## Cationic metabolites in cecal contents of mice fed a fiber-free diet

Female BALB/c mice raised under specific-pathogen-free conditions were fed a fiber-free diet for 40 days from six weeks of age, and their cecal contents were freeze-dried, extracted and analysed by capillary electrophoresis–mass spectrometry in positive ion mode. The cecum is where much of the fermentation of dietary fiber by gut bacteria takes place. Without fiber, the resident microbes rely more on other substrates, including host-derived glycans and dietary protein.

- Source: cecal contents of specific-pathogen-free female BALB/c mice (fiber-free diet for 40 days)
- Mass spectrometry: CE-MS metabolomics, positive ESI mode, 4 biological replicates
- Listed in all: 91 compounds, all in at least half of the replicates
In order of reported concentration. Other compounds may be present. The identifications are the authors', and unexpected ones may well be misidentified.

| Rank | Compound | Found in |
| --- | --- | --- |
| 1 | Alanine | 4/4 |
| 2 | Glutamic acid | 4/4 |
| 3 | Leucine | 4/4 |
| 4 | Lysine | 4/4 |
| 5 | Valine | 4/4 |
| 6 | Serine | 4/4 |
| 7 | Threonine | 4/4 |
| 8 | Aspartic acid | 4/4 |
| 9 | Proline | 4/4 |
| 10 | Isoleucine | 4/4 |
| 11 | Glycine | 4/4 |
| 12 | Tyrosine | 4/4 |
| 13 | Phenylalanine | 4/4 |
| 14 | N-Acetylglucosamine | 4/4 |
| 15 | Methionine | 4/4 |
| 16 | Citrulline | 4/4 |
| 17 | Asparagine | 4/4 |
| 18 | Ornithine | 4/4 |
| 19 | Hypoxanthine | 4/4 |
| 20 | Glutamine | 4/4 |
| 21 | Taurine | 4/4 |
| 22 | Xanthine | 4/4 |
| 23 | Uracil | 4/4 |
| 24 | 5-Aminopentanoic acid | 4/4 |
| 25 | Urocanic acid | 4/4 |
| 26 | Tryptophan | 4/4 |
| 27 | Gly-Leu | 4/4 |
| 28 | Histidine | 4/4 |
| 29 | Choline | 4/4 |
| 30 | 5-Oxoproline | 4/4 |
| 31 | Guanine | 4/4 |
| 32 | Creatine | 4/4 |
| 33 | Uridine | 4/4 |
| 34 | Methionine sulfoxide | 4/4 |
| 35 | Gly-Gly | 4/4 |
| 36 | Thymidine | 4/4 |
| 37 | Cytosine | 3/4 |
| 38 | Glucosamine | 4/4 |
| 39 | gamma-Butyrobetaine | 4/4 |
| 40 | N-Acetylornithine | 4/4 |
| 41 | Cystine | 4/4 |
| 42 | Betaine aldehyde | 2/4 |
| 43 | Arginine | 4/4 |
| 44 | Urea | 4/4 |
| 45 | Cytidine | 4/4 |
| 46 | Inosine | 4/4 |
| 47 | beta-Alanine | 4/4 |
| 48 | Deoxyguanosine | 3/4 |
| 49 | Homoserine | 4/4 |
| 50 | Ala-Ala | 4/4 |
| 51 | Carnitine | 4/4 |
| 52 | GABA | 4/4 |
| 53 | N-Acetylglucosylamine | 2/4 |
| 54 | Indole-3-ethanol | 4/4 |
| 55 | Pipecolic acid | 4/4 |
| 56 | Sarcosine | 4/4 |
| 57 | Spermidine | 4/4 |
| 58 | Adenine | 4/4 |
| 59 | Guanosine | 4/4 |
| 60 | Creatinine | 4/4 |
| 61 | Betaine | 4/4 |
| 62 | Glu-Glu | 3/4 |
| 63 | Hypotaurine | 2/4 |
| 64 | N6-Acetyllysine | 4/4 |
| 65 | Diethanolamine | 4/4 |
| 66 | 1-Amino-2-propanol | 4/4 |
| 67 | Thiamine | 3/4 |
| 68 | CAR 2:0 | 4/4 |
| 69 | 4-Guanidinobutanoic acid | 4/4 |
| 70 | 7-Methylguanine | 3/4 |
| 71 | Putrescine | 4/4 |
| 72 | N6,N6,N6-Trimethyllysine | 4/4 |
| 73 | 3-Aminoisobutyric acid | 4/4 |
| 74 | N1-Acetylspermidine | 4/4 |
| 75 | 2-Aminoadipic acid | 3/4 |
| 76 | ADMA | 3/4 |
| 77 | Hydroxyproline | 4/4 |
| 78 | Tryptamine | 2/4 |
| 79 | Pyridoxamine | 3/4 |
| 80 | Proline betaine | 3/4 |
| 81 | 5-Hydroxylysine | 3/4 |
| 82 | Pyridoxal | 4/4 |
| 83 | Trigonelline | 2/4 |
| 84 | 5-Methylcytosine | 3/4 |
| 85 | Deoxycytidine | 2/4 |
| 86 | Histamine | 4/4 |
| 87 | N8-Acetylspermidine | 3/4 |
| 88 | Trimethylamine N-oxide | 2/4 |
| 89 | N-Acetylhistamine | 2/4 |
| 90 | 1-Methylhistamine | 2/4 |
| 91 | Imidazoleacetic acid | 2/4 |

Free amino acids lead the list, with alanine, glutamate and leucine highest, and N-acetylglucosamine, citrulline and ornithine are also prominent. Urea and arginine are low.